Arabidopsis thaliana EMB2756 Transmembrane protein (DUF616)

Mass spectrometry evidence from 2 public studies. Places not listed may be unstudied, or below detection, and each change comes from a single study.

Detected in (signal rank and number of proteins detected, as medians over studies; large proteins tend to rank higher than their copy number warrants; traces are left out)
• whole plant	no. 6700 of 10000 (1 study)

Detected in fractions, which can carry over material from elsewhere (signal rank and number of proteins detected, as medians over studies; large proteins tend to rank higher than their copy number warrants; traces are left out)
• seed, monosomes	no. 1700 of 6300 (1 study)

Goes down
• seeds of Arabidopsis thaliana accession Cvi-0; imbibed (48 h) vs after-ripened seeds, monosomal fraction: 4.1x (n=3)
• seeds of Arabidopsis thaliana accession Cvi-0 vs seeds of Arabidopsis thaliana accession Col-0; Cvi-0 vs Col-0, imbibed seeds, polysomal fraction: 3.1x (n=3)